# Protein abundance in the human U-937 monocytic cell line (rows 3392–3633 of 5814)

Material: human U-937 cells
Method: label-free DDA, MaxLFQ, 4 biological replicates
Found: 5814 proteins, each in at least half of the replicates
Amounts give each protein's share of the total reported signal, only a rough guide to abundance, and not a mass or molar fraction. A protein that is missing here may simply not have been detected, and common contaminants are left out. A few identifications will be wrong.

MMUT (Methylmalonyl-CoA mutase, mitochondrial): 23 ppm; PAXBP1 (PAX3- and PAX7-binding protein 1): 23 ppm; NUBP1 (Cytosolic Fe-S cluster assembly factor NUBP1): 23 ppm; ACSL5 (Long-chain-fatty-acid--CoA ligase 5): 23 ppm; VPS53 (Vacuolar protein sorting-associated protein 53 homolog): 23 ppm; ZNF280C (Zinc finger protein 280C): 23 ppm; STK38 (Serine/threonine-protein kinase 38): 23 ppm; RCC1L (RCC1-like G exchanging factor-like protein): 23 ppm; MGST2 (Microsomal glutathione S-transferase 2): 23 ppm; GID8 (Glucose-induced degradation protein 8 homolog): 23 ppm; NOM1 (Nucleolar MIF4G domain-containing protein 1): 23 ppm; MPHOSPH8 (M-phase phosphoprotein 8): 23 ppm; TOR1A (Torsin-1A): 23 ppm; MT-CO1 (Cytochrome c oxidase subunit 1): 23 ppm; DNAJC5 (DnaJ homolog subfamily C member 5): 23 ppm; GDI1 (Rab GDP dissociation inhibitor alpha): 23 ppm; FLAD1 (FAD synthase): 23 ppm; COG5 (Conserved oligomeric Golgi complex subunit 5): 23 ppm; SYF2 (Pre-mRNA-splicing factor SYF2): 23 ppm; SDE2 (Splicing regulator SDE2): 23 ppm; CEBPA (CCAAT/enhancer-binding protein alpha): 23 ppm; QSOX2 (Sulfhydryl oxidase 2): 23 ppm; NHSL2 (NHS-like protein 2): 23 ppm; RPAP1 (RNA polymerase II-associated protein 1): 23 ppm; AAR2 (Protein AAR2 homolog): 23 ppm; RRAGA/RRAGB (Ras-related GTP-binding protein A): 23 ppm.
ABCD1 (ATP-binding cassette sub-family D member 1): 23 ppm; PEX11B (Peroxisomal membrane protein 11B): 23 ppm; NUMB (Protein numb homolog): 23 ppm; EPDR1 (Mammalian ependymin-related protein 1): 23 ppm; CRLF3 (Cytokine receptor-like factor 3): 23 ppm; TOLLIP (Toll-interacting protein): 23 ppm; TFDP1 (Transcription factor Dp-1): 23 ppm; MRPL42 (Large ribosomal subunit protein mL42): 23 ppm; CAMK1 (Calcium/calmodulin-dependent protein kinase type 1): 23 ppm; LEMD3 (Inner nuclear membrane protein Man1): 23 ppm; APLP2 (Amyloid beta precursor like protein 2): 23 ppm; CCNB2 (G2/mitotic-specific cyclin-B2): 23 ppm; PDCD2L (Programmed cell death protein 2-like): 23 ppm; APAF1 (Apoptotic protease-activating factor 1): 23 ppm; HDDC2 (5'-deoxynucleotidase HDDC2): 23 ppm; PTGS1 (Prostaglandin G/H synthase 1): 23 ppm; CDC34 (Ubiquitin-conjugating enzyme E2 R1): 23 ppm; TMEM165 (Putative divalent cation/proton antiporter TMEM165): 23 ppm; MRPS6 (Small ribosomal subunit protein bS6m): 23 ppm; NUDT4 (Diphosphoinositol polyphosphate phosphohydrolase 2): 23 ppm; COA4 (Cytochrome c oxidase assembly factor 4 homolog, mitochondrial): 22 ppm; SPAST (Spastin): 22 ppm; RAB3D (Ras-related protein Rab-3D): 22 ppm; TUBB3 (Tubulin beta-3 chain): 22 ppm; VKORC1L1 (Vitamin K epoxide reductase complex subunit 1-like protein 1): 22 ppm; MAP2K4 (Dual specificity mitogen-activated protein kinase kinase 4): 22 ppm.
ACSF2 (Medium-chain acyl-CoA ligase ACSF2, mitochondrial): 22 ppm; UBE2Z (Ubiquitin-conjugating enzyme E2 Z): 22 ppm; PCNT (Pericentrin): 22 ppm; MBD2 (Methyl-CpG-binding domain protein 2): 22 ppm; RMDN1 (Regulator of microtubule dynamics protein 1): 22 ppm; MORC2 (ATPase MORC2): 22 ppm; CMAS (N-acylneuraminate cytidylyltransferase): 22 ppm; PLS1 (Plastin-1): 22 ppm; SLC7A1 (High affinity cationic amino acid transporter 1): 22 ppm; SMIM11 (Small integral membrane protein 11): 22 ppm; CNOT10 (CCR4-NOT transcription complex subunit 10): 22 ppm; ARRDC1 (Arrestin domain-containing protein 1): 22 ppm; NCK1 (SH2/SH3 adapter protein NCK1): 22 ppm; NTMT1 (N-terminal Xaa-Pro-Lys N-methyltransferase 1): 22 ppm; EEF2K (Eukaryotic elongation factor 2 kinase): 22 ppm; NDUFB6 (NADH dehydrogenase [ubiquinone] 1 beta subcomplex subunit 6): 22 ppm; RETSAT (All-trans-retinol 13,14-reductase): 22 ppm; ZCCHC3 (Zinc finger CCHC domain-containing protein 3): 22 ppm; GNPNAT1 (Glucosamine 6-phosphate N-acetyltransferase): 22 ppm; DCTN4 (Dynactin subunit 4): 22 ppm; HEXIM1 (Protein HEXIM1): 22 ppm; CCZ1/CCZ1B (Vacuolar fusion protein CCZ1 homolog): 22 ppm; PHC2 (Polyhomeotic-like protein 2): 22 ppm; MSH3 (DNA mismatch repair protein Msh3): 22 ppm; LSM1 (U6 snRNA-associated Sm-like protein LSm1): 22 ppm; CHMP4A (Charged multivesicular body protein 4a): 22 ppm.
PIK3C3 (Phosphatidylinositol 3-kinase catalytic subunit type 3): 22 ppm; ORC4 (Origin recognition complex subunit 4): 22 ppm; RASA1 (Ras GTPase-activating protein 1): 22 ppm; NELFE (Negative elongation factor E): 22 ppm; RABL3 (Rab-like protein 3): 22 ppm; GGA1 (ADP-ribosylation factor-binding protein GGA1): 22 ppm; ALKBH5 (RNA demethylase ALKBH5): 22 ppm; POLE4 (DNA polymerase epsilon subunit 4): 22 ppm; CHD8 (Chromodomain-helicase-DNA-binding protein 8): 22 ppm; DNAJC1 (DnaJ homolog subfamily C member 1): 22 ppm; CHEK1 (Serine/threonine-protein kinase Chk1): 22 ppm; EXOC1 (Exocyst complex component 1): 22 ppm; SACS (Sacsin): 22 ppm; KAT8 (Histone acetyltransferase KAT8): 22 ppm; CREBBP (CREB-binding protein): 22 ppm; F11R (Junctional adhesion molecule A): 22 ppm; ABHD11 (sn-1-specific diacylglycerol lipase ABHD11): 21 ppm; SAP30 (Histone deacetylase complex subunit SAP30): 21 ppm; NOPCHAP1 (NOP protein chaperone 1): 21 ppm; ETFDH (Electron transfer flavoprotein-ubiquinone oxidoreductase, mitochondrial): 21 ppm; EHMT2 (Histone-lysine N-methyltransferase EHMT2): 21 ppm; TRIM24 (Transcription intermediary factor 1-alpha): 21 ppm; VMA21 (Vacuolar ATPase assembly integral membrane protein VMA21): 21 ppm; SRP19 (Signal recognition particle 19 kDa protein): 21 ppm; MLLT1 (Protein ENL): 21 ppm; SAP30BP (SAP30-binding protein): 21 ppm.
EIF1AD (Probable RNA-binding protein EIF1AD): 21 ppm; SH3GLB2 (Endophilin-B2): 21 ppm; ELL (RNA polymerase II elongation factor ELL): 21 ppm; SLC38A10 (Solute carrier family 38 member 10): 21 ppm; TIMELESS (Protein timeless homolog): 21 ppm; CIAO3 (Cytosolic iron-sulfur assembly component 3): 21 ppm; GGPS1 (Geranylgeranyl pyrophosphate synthase): 21 ppm; ALAS1 (5-aminolevulinate synthase, non-specific, mitochondrial): 21 ppm; CHP1 (Calcineurin B homologous protein 1): 21 ppm; CCDC9 (Coiled-coil domain-containing protein 9): 21 ppm; PANK4 (4'-phosphopantetheine phosphatase): 21 ppm; CHMP1B (Charged multivesicular body protein 1b): 21 ppm; COPS7A (COP9 signalosome complex subunit 7a): 21 ppm; TMEM97 (Sigma intracellular receptor 2): 21 ppm; PRC1 (Protein regulator of cytokinesis 1): 21 ppm; MITD1 (MIT domain-containing protein 1): 21 ppm; ZNF516 (Zinc finger protein 516): 21 ppm; CDK5 (Cyclin-dependent kinase 5): 21 ppm; MGAT2 (Alpha-1,6-mannosyl-glycoprotein 2-beta-N-acetylglucosaminyltransferase): 21 ppm; GFI1 (Zinc finger protein Gfi-1): 21 ppm; TAB1 (TGF-beta-activated kinase 1 and MAP3K7-binding protein 1): 21 ppm; LRCH3 (DISP complex protein LRCH3): 21 ppm; NFU1 (NFU1 iron-sulfur cluster scaffold homolog, mitochondrial): 21 ppm; HAUS1 (HAUS augmin-like complex subunit 1): 21 ppm; NDUFA7 (NADH dehydrogenase [ubiquinone] 1 alpha subcomplex subunit 7): 21 ppm; KDELR2 (ER lumen protein-retaining receptor 2): 21 ppm.
RCL1 (RNA 3'-terminal phosphate cyclase-like protein): 21 ppm; DOK1 (Docking protein 1): 21 ppm; ARFGEF2 (Brefeldin A-inhibited guanine nucleotide-exchange protein 2): 21 ppm; GRK6 (G protein-coupled receptor kinase 6): 21 ppm; ISOC1 (Isochorismatase domain-containing protein 1): 21 ppm; MRPL2 (Large ribosomal subunit protein uL2m): 21 ppm; ITCH (E3 ubiquitin-protein ligase Itchy homolog): 21 ppm; CD55 (Complement decay-accelerating factor): 21 ppm; KAT7 (Histone acetyltransferase KAT7): 21 ppm; ZNF330 (Zinc finger protein 330): 21 ppm; SEC24B (Protein transport protein Sec24B): 21 ppm; GOSR1 (Golgi SNAP receptor complex member 1): 21 ppm; NMI (N-myc-interactor): 21 ppm; TAMM41 (Phosphatidate cytidylyltransferase, mitochondrial): 21 ppm; CIAO2A (Cytosolic iron-sulfur assembly component 2A): 21 ppm; NCOR2 (Nuclear receptor corepressor 2): 21 ppm; HAUS6 (HAUS augmin-like complex subunit 6): 21 ppm; XPC (DNA repair protein complementing XP-C cells): 21 ppm; PJA2 (E3 ubiquitin-protein ligase Praja-2): 21 ppm; EML2 (Echinoderm microtubule-associated protein-like 2): 21 ppm; CLPTM1L (Lipid scramblase CLPTM1L): 21 ppm; MRPL16 (Large ribosomal subunit protein uL16m): 20 ppm; CUEDC2 (CUE domain-containing protein 2): 20 ppm; ISOC2 (Isochorismatase domain-containing protein 2): 20 ppm; FADS1 (Acyl-CoA (8-3)-desaturase): 20 ppm; AK4 (Adenylate kinase 4, mitochondrial): 20 ppm.
BIN1 (Myc box-dependent-interacting protein 1): 20 ppm; ZNHIT6 (Box C/D snoRNA protein 1): 20 ppm; MIS18BP1 (Mis18-binding protein 1): 20 ppm; CFAP298 (Cilia- and flagella-associated protein 298): 20 ppm; FADD (FAS-associated death domain protein): 20 ppm; SAMD1 (Sterile alpha motif domain-containing protein 1): 20 ppm; KMT2D (Histone-lysine N-methyltransferase 2D): 20 ppm; IRGQ (Immunity-related GTPase family Q protein): 20 ppm; C19orf25 (UPF0449 protein C19orf25): 20 ppm; MED14 (Mediator of RNA polymerase II transcription subunit 14): 20 ppm; SRFBP1 (Serum response factor-binding protein 1): 20 ppm; CDAN1 (Codanin-1): 20 ppm; LYPLAL1 (Lysophospholipase-like protein 1): 20 ppm; PODXL (Podocalyxin): 20 ppm; EIF4E2 (Eukaryotic translation initiation factor 4E type 2): 20 ppm; SMARCD1 (SWI/SNF-related matrix-associated actin-dependent regulator of chromatin subfamily D member 1): 20 ppm; TRIP4 (Activating signal cointegrator 1): 20 ppm; SRXN1 (Sulfiredoxin-1): 20 ppm; IRAK4 (Interleukin-1 receptor-associated kinase 4): 20 ppm; RNF181 (E3 ubiquitin-protein ligase RNF181): 20 ppm; HACD2 (Very-long-chain (3R)-3-hydroxyacyl-CoA dehydratase 2): 20 ppm; AGTRAP (Type-1 angiotensin II receptor-associated protein): 20 ppm; POGLUT1 (Protein O-glucosyltransferase 1): 20 ppm; TRIM65 (E3 ubiquitin-protein ligase TRIM65): 20 ppm; GINS2 (DNA replication complex GINS protein PSF2): 20 ppm; EP400 (E1A-binding protein p400): 20 ppm.
STRN4 (Striatin-4): 20 ppm; FXYD5 (FXYD domain-containing ion transport regulator 5): 20 ppm; MRPS15 (Small ribosomal subunit protein uS15m): 20 ppm; NFKBIB (NF-kappa-B inhibitor beta): 20 ppm; SLMAP (Sarcolemmal membrane-associated protein): 20 ppm; GLIPR2 (Golgi-associated plant pathogenesis-related protein 1): 20 ppm; C2CD5 (C2 domain-containing protein 5): 20 ppm; ERGIC1 (Endoplasmic reticulum-Golgi intermediate compartment protein 1): 20 ppm; ERCC5 (DNA excision repair protein ERCC-5): 20 ppm; MRPL48 (Large ribosomal subunit protein mL48): 20 ppm; TP53I11 (Tumor protein p53-inducible protein 11): 20 ppm; ARL1 (ADP-ribosylation factor-like protein 1): 20 ppm; PLEKHA2 (Pleckstrin homology domain-containing family A member 2): 20 ppm; IL17RA (Interleukin-17 receptor A): 20 ppm; TMEM70 (Transmembrane protein 70, mitochondrial): 20 ppm; DOK2 (Docking protein 2): 20 ppm; SELPLG (P-selectin glycoprotein ligand 1): 20 ppm; ATAD3B (ATPase family AAA domain-containing protein 3B): 20 ppm; ERC1 (ELKS/Rab6-interacting/CAST family member 1): 20 ppm; CEP43 (Centrosomal protein 43): 20 ppm; ALDH5A1 (Succinate-semialdehyde dehydrogenase, mitochondrial): 20 ppm; ASPH (Aspartyl/asparaginyl beta-hydroxylase): 20 ppm; SMYD5 (Protein-lysine N-trimethyltransferase SMYD5): 20 ppm; TAF6 (Transcription initiation factor TFIID subunit 6): 20 ppm; REL (Proto-oncogene c-Rel): 20 ppm; CAMSAP1 (Calmodulin-regulated spectrin-associated protein 1): 20 ppm.
CENPB (Major centromere autoantigen B): 20 ppm; BLOC1S5 (Biogenesis of lysosome-related organelles complex 1 subunit 5): 20 ppm; STX18 (Syntaxin-18): 20 ppm; NDUFAF1 (Complex I intermediate-associated protein 30, mitochondrial): 20 ppm; KDM5C (Lysine-specific demethylase 5C): 20 ppm; VPS51 (Vacuolar protein sorting-associated protein 51 homolog): 20 ppm; PLD1 (Phospholipase D1): 20 ppm; TFCP2 (Alpha-globin transcription factor CP2): 20 ppm; CRYZL1 (Quinone oxidoreductase-like protein 1): 20 ppm; GON7 (EKC/KEOPS complex subunit GON7): 20 ppm; CBL (E3 ubiquitin-protein ligase CBL): 20 ppm; GCA (Grancalcin): 20 ppm; IRF5 (Interferon regulatory factor 5): 20 ppm; COQ9 (Ubiquinone biosynthesis protein COQ9, mitochondrial): 20 ppm; LAMP5 (Lysosome-associated membrane glycoprotein 5): 20 ppm; H6PD (GDH/6PGL endoplasmic bifunctional protein): 20 ppm; PPP2R5A (Serine/threonine-protein phosphatase 2A 56 kDa regulatory subunit alpha isoform): 20 ppm; ACTR10 (Actin-related protein 10): 20 ppm; DMAP1 (DNA methyltransferase 1-associated protein 1): 20 ppm; STX8 (Syntaxin-8): 20 ppm; ANTXR2 (Anthrax toxin receptor 2): 20 ppm; KNL1 (Outer kinetochore KNL1 complex subunit KNL1): 20 ppm; ADAM17 (Disintegrin and metalloproteinase domain-containing protein 17): 19 ppm; STX5 (Syntaxin-5): 19 ppm; SLC19A1 (Reduced folate transporter): 19 ppm; NCBP2 (Nuclear cap-binding protein subunit 2): 19 ppm.
LIPA (Lysosomal acid lipase/cholesteryl ester hydrolase): 19 ppm; RANBP9 (Ran-binding protein 9): 19 ppm; TNKS1BP1 (182 kDa tankyrase-1-binding protein): 19 ppm; RBM7 (RNA-binding protein 7): 19 ppm; EXOC8 (Exocyst complex component 8): 19 ppm; CD37 (Leukocyte antigen CD37): 19 ppm; HACL1 (2-hydroxyacyl-CoA lyase 1): 19 ppm; ANAPC2 (Anaphase-promoting complex subunit 2): 19 ppm.